== Proteome of laser-microdissected epithelium from human conventional serous borderline ovarian tumors [1-215 of 6036] ==

Serous borderline tumors of the ovary are non-invasive epithelial growths that can later recur as invasive low-grade serous carcinoma. Tumor epithelial cells were outlined on stained formalin-fixed, paraffin-embedded sections and cut out by laser microdissection, an approach called Deep Visual Proteomics. Their proteins were then measured by label-free mass spectrometry. These are conventional borderline tumors, without micropapillary features.

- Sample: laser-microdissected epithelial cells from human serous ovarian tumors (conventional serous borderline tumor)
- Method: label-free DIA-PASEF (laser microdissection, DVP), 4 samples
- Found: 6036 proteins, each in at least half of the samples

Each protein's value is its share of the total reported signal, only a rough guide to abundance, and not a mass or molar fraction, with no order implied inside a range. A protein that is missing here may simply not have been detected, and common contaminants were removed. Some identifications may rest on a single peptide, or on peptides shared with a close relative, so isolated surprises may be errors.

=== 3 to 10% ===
- H2AX
- H2BC18

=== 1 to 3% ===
- ACTG1
- H4C1
- KRT18
- KRT19
- KRT8
- PKM
- S100A6
- VIM

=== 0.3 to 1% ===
- ANXA1
- ANXA2
- CAPS
- CRIP1
- EEF1A1
- ENO1
- H1-0
- H1-2
- H1-5
- H3-3A
- H3-7
- HNRNPA2B1
- HNRNPC
- HSP90AA1
- HSP90AB1
- HSPA5
- HSPA8
- KRT7
- LMNA
- MACROH2A1
- NCL
- NPM1
- PLEC
- PRDX1
- S100A10
- SFPQ
- TAGLN2
- TPM3
- TUBA1A
- TUBA4A
- TUBB
- UBB/UBC/RPS27A/…
- YWHAZ

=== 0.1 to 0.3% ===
- AGR2
- AHCY
- AK2
- ALDOA
- ANXA5
- APOC3
- ATP5F1A
- ATP5F1B
- CALM1/CALM2/CALM3
- CFL1
- CLIC1
- CNDP2
- COL1A1
- CRYZ
- CTSD
- DDX39B
- EEF2
- EIF4A1
- EPPK1
- EZR
- GANAB
- GAPDH
- H2AC20/H2AC18
- H2AC21
- H2BC11
- HMGA1
- HMGB1
- HNRNPA1
- HNRNPD
- HNRNPK
- HNRNPM
- HNRNPU
- HSP90B1
- HSPA1A
- HSPB1
- HSPD1
- HSPE1
- IDH2
- LDHA
- LDHB
- LGALS3
- LMNB1
- LMNB2
- MDH2
- MT-CO2
- MYH9
- NONO
- PDIA3
- PEBP1
- PFN1
- PGK1
- PPIA
- PPIB
- PRDX3
- PRDX5
- PRDX6
- RBMX
- RPL10A
- RPL15
- RPL23A
- RPL6
- RPL7
- RPL8
- RPS13
- RPS15A
- RPS3
- RPSA
- S100A11
- SLC25A5
- SNRPD2
- SNRPGP15/SNRPG
- SRI
- SRSF3
- TKT
- TKTL2
- TMSB4X/TMSB10
- TPI1
- TPM4
- TPPP3
- TUBB4B
- TUFM
- TXN
- XRCC5
- YWHAB
- YWHAE

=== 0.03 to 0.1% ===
- ACADVL
- ACTBL2
- ACTN4
- AHNAK
- AK3
- AKR1E2
- ANP32A
- ANXA4
- APEX1
- ARPC3
- ASRGL1
- ASS1
- BRD10
- CAPN1
- CLTC
- COL1A2
- CTNNA1
- CTSB
- DDX17
- DHX9
- DLST
- EEF1G
- EIF5A
- FBLL1
- GPI
- GSN
- HADHB
- HDGF
- HNRNPF
- HNRNPL
- HNRNPR
- HP1BP3
- IQGAP1
- MATR3
- MDH1
- MSN
- MVP
- MYL6
- NUCKS1
- PARK7
- PCBP1
- PFKP
- PHB1
- PHB2
- PML
- PPA1
- PRDX2
- PSMA4
- PSME1
- RAB11B
- RABEP1
- RACK1
- RAN
- RCC1
- RPL13
- RPL18
- RPL26
- RPL27A
- RPL31
- RPL35
- RPL38
- RPS14
- RPS18
- RPS19
- RPS25
- RPS26
- RPS4X
- RPS6
- RPS8
- RPS9
- RUVBL2
- SIPA1
- SLC25A24
- SNRNP70
- SNRPD3
- SOD2
- SRSF6
- STIP1
- TAF15
- TALDO1
- TGM2
- TRIM28
- TUBB3
- UBA1
- WDR81
- XIRP1
- XRCC6

Histones and the simple-epithelial keratins KRT8, KRT18, KRT19 and KRT7 lead the list, as expected for densely packed tumor epithelium. Vimentin is also abundant; Müllerian-derived epithelia commonly co-express it with keratins. Calcyphosin (CAPS) and AGR2 fit the mix of ciliated and secretory cells found in serous epithelium.